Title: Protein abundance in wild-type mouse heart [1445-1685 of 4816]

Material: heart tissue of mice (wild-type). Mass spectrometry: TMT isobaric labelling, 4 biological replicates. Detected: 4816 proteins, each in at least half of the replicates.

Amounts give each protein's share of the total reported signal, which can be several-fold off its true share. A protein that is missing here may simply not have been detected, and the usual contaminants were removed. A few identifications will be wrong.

Transmembrane protein 143 (Tmem143): 54 ppm; Tumor protein D54 (Tpd52l2): 54 ppm; Acid ceramidase (Asah1): 54 ppm; GTPase IMAP family member 4 (Gimap4): 54 ppm; Large ribosomal subunit protein uL15 (Rpl27a): 54 ppm; Slit homolog 2 protein (Slit2): 54 ppm; Ubiquitin recognition factor in ER-associated degradation protein 1 (Ufd1): 54 ppm; Echinoderm microtubule-associated protein-like 1 (Eml1): 54 ppm; Dual specificity mitogen-activated protein kinase kinase 2 (Map2k2): 54 ppm; ADP-ribosylation factor-like protein 8A (Arl8a): 53 ppm; Transmembrane emp24 domain-containing protein 10 (Tmed10): 53 ppm; Transmembrane emp24 domain-containing protein 7 (Tmed7): 53 ppm; Beta-2-microglobulin (B2m): 53 ppm; F-box only protein 40 (Fbxo40): 53 ppm.
U5 small nuclear ribonucleoprotein 200 kDa helicase (Snrnp200): 53 ppm; Serine/threonine-protein phosphatase 2A activator (Ptpa): 53 ppm; Proton-coupled zinc antiporter SLC30A9, mitochondrial (Slc30a9): 53 ppm; Heterogeneous nuclear ribonucleoprotein H3 (Hnrnph3): 53 ppm; COP9 signalosome complex subunit 8 (Cops8): 53 ppm; GTPase KRas (Kras): 53 ppm; Protein 4.2 (Epb42): 52 ppm; Outer mitochondrial transmembrane helix translocase (Atad1): 52 ppm; Clathrin coat assembly protein AP180 (Snap91): 52 ppm; Myosin light chain kinase 3 (Mylk3): 52 ppm; Mesencephalic astrocyte-derived neurotrophic factor (Manf): 52 ppm; Palmitoyl-protein thioesterase 1 (Ppt1): 52 ppm; Heme oxygenase 2 (Hmox2): 52 ppm; Tubulin beta-5 chain (Tubb5): 52 ppm.
4-trimethylaminobutyraldehyde dehydrogenase (Aldh9a1): 52 ppm; Thioredoxin domain-containing protein 5 (Txndc5): 52 ppm; Large ribosomal subunit protein uL24m (Mrpl24): 51 ppm; Collagen alpha-6(VI) chain (Col6a6): 51 ppm; Sulfite oxidase, mitochondrial (Suox): 51 ppm; Mitochondrial chaperone BCS1 (Bcs1l): 51 ppm; Nucleosome assembly protein 1-like 1 (Nap1l1): 51 ppm; Protein CDV3 (Cdv3): 51 ppm; FH1/FH2 domain-containing protein 3 (Fhod3): 51 ppm; Contactin-1 (Cntn1): 51 ppm; Leucine zipper transcription factor-like protein 1 (Lztfl1): 51 ppm; Beta-sarcoglycan (Sgcb): 51 ppm; Sorting nexin-1 (Snx1): 51 ppm; ATP-citrate synthase (Acly): 51 ppm.
Mitochondrial peptide methionine sulfoxide reductase (Msra): 51 ppm; Acylamino-acid-releasing enzyme (Apeh): 51 ppm; Rho GTPase-activating protein 1 (Arhgap1): 51 ppm; Iron-sulfur cluster assembly 2 homolog, mitochondrial (Isca2): 50 ppm; Heat shock-related 70 kDa protein 2 (Hspa2): 50 ppm; Proteasome subunit beta type-3 (Psmb3): 50 ppm; Large ribosomal subunit protein mL45 (Mrpl45): 50 ppm; Small ribosomal subunit protein uS5m (Mrps5): 50 ppm; Small ribosomal subunit protein mS34 (Mrps34): 50 ppm; Tetratricopeptide repeat protein 19, mitochondrial (Ttc19): 50 ppm; Cyclin-dependent kinase 5 (Cdk5): 50 ppm; SPRY domain-containing protein 4 (Spryd4): 50 ppm; Small ribosomal subunit protein mS26 (Mrps26): 50 ppm; Tyrosine--tRNA ligase, mitochondrial (Yars2): 50 ppm.
Deoxynucleoside triphosphate triphosphohydrolase SAMHD1 (Samhd1): 50 ppm; Amine oxidase [flavin-containing] A (Maoa): 50 ppm; Armadillo repeat-containing protein 1 (Armc1): 49 ppm; Calumenin (Calu): 49 ppm; Drebrin-like protein (Dbnl): 49 ppm; Tumor susceptibility gene 101 protein (Tsg101): 49 ppm; Protein phosphatase inhibitor 2 (Ppp1r2): 49 ppm; Biglycan (Bgn): 49 ppm; Glia maturation factor beta (Gmfb): 49 ppm; Transcription factor BTF3 homolog 4 (Btf3l4): 49 ppm; Putative mitochondrial transporter UCP3 (Ucp3): 49 ppm; Progranulin (Grn): 49 ppm; H-2 class I histocompatibility antigen, Q10 alpha chain (H2-Q10): 48 ppm; Nuclear protein localization protein 4 homolog (Nploc4): 48 ppm.
Transferrin receptor protein 1 (Tfrc): 48 ppm; Cytochrome c oxidase subunit 7A2-like, mitochondrial (Cox7a2l): 48 ppm; Protein PALS2 (Pals2): 48 ppm; Actin-related protein 2/3 complex subunit 1B (Arpc1b): 48 ppm; A-kinase anchor protein 1, mitochondrial (Akap1): 48 ppm; Deoxyuridine 5'-triphosphate nucleotidohydrolase (Dut): 48 ppm; S-adenosylmethionine synthase isoform type-2 (Mat2a): 48 ppm; Sorting nexin-12 (Snx12): 48 ppm; S-methyl-5'-thioadenosine phosphorylase (Mtap): 48 ppm; Enhancer of rudimentary homolog (Erh): 48 ppm; EH domain-binding protein 1-like protein 1 (Ehbp1l1): 48 ppm; Toll-interacting protein (Tollip): 48 ppm; ATPase GET3 (Get3): 48 ppm; Delta(14)-sterol reductase LBR (Lbr): 48 ppm.
Cytochrome c oxidase subunit 1 (Mtco1): 48 ppm; Beta-parvin (Parvb): 48 ppm; Large ribosomal subunit protein eL22 (Rpl22): 47 ppm; L-threonine aldolase (Tha1): 47 ppm; Prolyl 4-hydroxylase subunit alpha-1 (P4ha1): 47 ppm; E3 ubiquitin-protein ligase CHIP (Stub1): 47 ppm; COP9 signalosome complex subunit 1 (Gps1): 47 ppm; Brefeldin A-inhibited guanine nucleotide-exchange protein 2 (Arfgef2): 47 ppm; ATP synthase subunit s, mitochondrial (Dmac2l): 47 ppm; Parathymosin (Ptms): 47 ppm; Endoplasmic reticulum resident protein 29 (Erp29): 47 ppm; AP-1 complex subunit gamma-1 (Ap1g1): 47 ppm; Microtubule-associated protein 2 (Map2): 47 ppm; Large ribosomal subunit protein bL19m (Mrpl19): 47 ppm.
Calretinin (Calb2): 47 ppm; SWI/SNF-related matrix-associated actin-dependent regulator of chromatin subfamily A member 2 (Smarca2): 47 ppm; LYR motif-containing protein 4 (Lyrm4): 47 ppm; Desmoglein-2 (Dsg2): 47 ppm; Large ribosomal subunit protein bL28m (Mrpl28): 47 ppm; Retinol-binding protein 4 (Rbp4): 47 ppm; Serine/threonine-protein phosphatase PP1-alpha catalytic subunit (Ppp1ca): 47 ppm; Sorting nexin-5 (Snx5): 47 ppm; Small ribosomal subunit protein mS35 (Mrps35): 47 ppm; Small nuclear ribonucleoprotein Sm D2 (Snrpd2): 46 ppm; Small ubiquitin-related modifier 2 (Sumo2): 46 ppm; Actin, alpha skeletal muscle (Acta1): 46 ppm; Adapter molecule crk (Crk): 46 ppm; Protein argonaute-2 (Ago2): 46 ppm.
Heterogeneous nuclear ribonucleoprotein D-like (Hnrnpdl): 46 ppm; Dual specificity protein phosphatase 3 (Dusp3): 46 ppm; Isochorismatase domain-containing protein 2A (Isoc2a): 46 ppm; Visinin-like protein 1 (Vsnl1): 46 ppm; Trans-1,2-dihydrobenzene-1,2-diol dehydrogenase (Dhdh): 46 ppm; 26S proteasome non-ATPase regulatory subunit 5 (Psmd5): 46 ppm; Small ribosomal subunit protein mS31 (Mrps31): 46 ppm; Vacuolar protein sorting-associated protein 4B (Vps4b): 46 ppm; Protein transport protein Sec31B (Sec31b): 46 ppm; KH domain-containing, RNA-binding, signal transduction-associated protein 1 (Khdrbs1): 46 ppm; Haptoglobin (Hp): 46 ppm; Hydroxyacid-oxoacid transhydrogenase, mitochondrial (Adhfe1): 46 ppm; DnaJ homolog subfamily B member 11 (Dnajb11): 46 ppm; Syntaxin-1B (Stx1b): 46 ppm.
Chloride intracellular channel protein 5 (Clic5): 46 ppm; COP9 signalosome complex subunit 5 (Cops5): 45 ppm; Vesicular integral-membrane protein VIP36 (Lman2): 45 ppm; FAS-associated factor 1 (Faf1): 45 ppm; Collagen alpha-1(I) chain (Col1a1): 45 ppm; Septin-4 (Septin4): 45 ppm; TFG protein (Tfg): 45 ppm; Phosphatidylinositol-3-phosphatase SAC1 (Sacm1l): 45 ppm; Trafficking protein particle complex subunit 3 (Trappc3): 45 ppm; Cysteine--tRNA ligase, cytoplasmic (Cars1): 45 ppm; Catechol O-methyltransferase (Comt): 45 ppm; Very low-density lipoprotein receptor (Vldlr): 45 ppm; Extended synaptotagmin-1 (Esyt1): 45 ppm; FAD synthase (Flad1): 45 ppm.
Ubiquinol-cytochrome c reductase complex assembly factor 1 (Uqcc1): 45 ppm; Integral membrane protein 2B (Itm2b): 45 ppm; NFU1 iron-sulfur cluster scaffold homolog, mitochondrial (Nfu1): 45 ppm; Syncoilin (Sync): 45 ppm; Ubiquitin carboxyl-terminal hydrolase isozyme L3 (Uchl3/Uchl4): 45 ppm; Small ribosomal subunit protein uS11 (Rps14): 45 ppm; Coatomer subunit beta (Copb1): 44 ppm; Splicing factor 3B subunit 1 (Sf3b1): 44 ppm; Carnitine O-palmitoyltransferase 1, liver isoform (Cpt1a): 44 ppm; Ankyrin repeat domain-containing protein 1 (Ankrd1): 44 ppm; Epidermal growth factor receptor substrate 15-like 1 (Eps15l1): 44 ppm; Glycerophosphocholine phosphodiesterase GPCPD1 (Gpcpd1): 44 ppm; Large ribosomal subunit protein uL11m (Mrpl11): 44 ppm; Brevican core protein (Bcan): 44 ppm.
Gamma-sarcoglycan (Sgcg): 44 ppm; ADAMTS-like 5 (Adamtsl5): 44 ppm; Complement component C6 (C6): 44 ppm; Gamma-adducin (Add3): 44 ppm; Ig gamma-2A chain C region secreted form (Ighg2c): 44 ppm; ATP-binding cassette sub-family D member 3 (Abcd3): 44 ppm; Unconventional myosin-XVIIIa (Myo18a): 44 ppm; Periostin (Postn): 44 ppm; Myelin-oligodendrocyte glycoprotein (Mog): 44 ppm; MAP kinase-activated protein kinase 2 (Mapkapk2): 44 ppm; Chemokine subfamily B Cys-X-Cys (Ppbp): 43 ppm; Ras-related protein Rab-12 (Rab12): 43 ppm; CXXC motif containing zinc binding protein (Czib): 43 ppm; Myotubularin (Mtm1): 43 ppm.
Interleukin enhancer-binding factor 3 (Ilf3): 43 ppm; Omega-amidase NIT2 (Nit2): 43 ppm; Protein SCO1 homolog, mitochondrial (Sco1): 43 ppm; Muscular LMNA-interacting protein (Mlip): 43 ppm; DnaJ homolog subfamily B member 6 (Dnajb6): 43 ppm; TSC22 domain family protein 1 (Tsc22d1/Tsc22d2): 43 ppm; V-type proton ATPase subunit G 2 (Atp6v1g2): 43 ppm; Cleavage and polyadenylation specificity factor subunit 5 (Nudt21): 43 ppm; Protein flightless-1 homolog (Flii): 43 ppm; Mitochondrial fission factor (Mff): 43 ppm; Platelet endothelial cell adhesion molecule (Pecam1): 43 ppm; 2-iminobutanoate/2-iminopropanoate deaminase (Rida): 43 ppm; 5'-AMP-activated protein kinase catalytic subunit alpha-2 (Prkaa2): 43 ppm; LIM and cysteine-rich domains protein 1 (Lmcd1): 43 ppm.
Serine/threonine-protein kinase 24 (Stk24): 43 ppm; Protein lin-7 homolog C (Lin7c): 42 ppm; Cytoplasmic FMR1-interacting protein 1 (Cyfip1): 42 ppm; Protein phosphatase Mn(2+)-dependent 1K (Ppm1k): 42 ppm; Keratin, type I cytoskeletal 18 (Krt18): 42 ppm; Magnesium-dependent phosphatase 1 (Mdp1): 42 ppm; Y-box-binding protein 1 (Ybx1): 42 ppm; Lysophosphatidic acid phosphatase type 6 (Acp6): 42 ppm; Tubulin-specific chaperone A (Tbca): 42 ppm; Exportin-2 (Cse1l): 42 ppm; Transthyretin (Ttr): 42 ppm; Chromobox protein homolog 3 (Cbx3): 42 ppm; Arsenite methyltransferase (As3mt): 42 ppm; Pre-mRNA-processing-splicing factor 8 (Prpf8): 42 ppm.
UBX domain-containing protein 6 (Ubxn6): 42 ppm; Monofunctional C1-tetrahydrofolate synthase, mitochondrial (Mthfd1l): 42 ppm; Fermitin family homolog 3 (Fermt3): 41 ppm; Protein arginine methyltransferase NDUFAF7, mitochondrial (Ndufaf7): 41 ppm; Leucine-rich repeat-containing protein 47 (Lrrc47): 41 ppm; Peroxisomal acyl-coenzyme A oxidase 3 (Acox3): 41 ppm; Alpha-parvin (Parva): 41 ppm; Trimeric intracellular cation channel type A (Tmem38a): 41 ppm; Sorting nexin-3 (Snx3): 41 ppm; Gap junction alpha-1 protein (Gja1): 41 ppm; Prefoldin subunit 4 (Pfdn4): 41 ppm; Tripeptidyl-peptidase 1 (Tpp1): 41 ppm; Vesicle-associated membrane protein 3 (Vamp3): 41 ppm; Aldehyde oxidase 1 (Aox1): 41 ppm.
UPF0598 protein C8orf82 homolog (Q8VE95): 41 ppm; Protein S100-A13 (S100a13): 41 ppm; Casein kinase II subunit beta (Csnk2b): 41 ppm; Interleukin enhancer-binding factor 2 (Ilf2): 41 ppm; Cysteine-rich protein 1 (Crip1): 41 ppm; Mitogen-activated protein kinase 3 (Mapk3): 41 ppm; Peroxiredoxin-4 (Prdx4): 41 ppm; Fructosamine-3-kinase (Fn3k): 41 ppm; Small ribosomal subunit protein uS15m (Mrps15): 41 ppm; rRNA 2'-O-methyltransferase fibrillarin (Fbl): 41 ppm; Actin-related protein 10 (Actr10): 40 ppm; Beta-adducin (Add2): 40 ppm; Galectin-3 (Lgals3): 40 ppm; Perilipin-2 (Plin2): 40 ppm.
Myosin light chain 6B (Myl6b): 40 ppm; Elongin-C (Eloc): 40 ppm; ADP-ribosylation factor-binding protein GGA1 (Gga1): 40 ppm; Activated RNA polymerase II transcriptional coactivator p15 (Sub1): 40 ppm; Lysosome-associated membrane glycoprotein 1 (Lamp1): 40 ppm; Microsomal glutathione S-transferase 1 (Mgst1): 40 ppm; Protein LZIC (Lzic): 40 ppm; 1-acyl-sn-glycerol-3-phosphate acyltransferase gamma (Agpat3): 40 ppm; ATP-binding cassette sub-family F member 1 (Abcf1): 40 ppm; Enoyl-CoA hydratase domain-containing protein 2, mitochondrial (Echdc2): 40 ppm; Putative hydrolase DDAH2 (Ddah2): 40 ppm; Muscleblind-like protein 1 (Mbnl1): 40 ppm; Trimethyllysine dioxygenase, mitochondrial (Tmlhe): 40 ppm; Neuroplastin (Nptn): 40 ppm.
Vacuolar protein sorting 13D (Vps13d): 40 ppm; Tubulin beta-4A chain (Tubb4a): 40 ppm; Maleylacetoacetate isomerase (Gstz1): 39 ppm.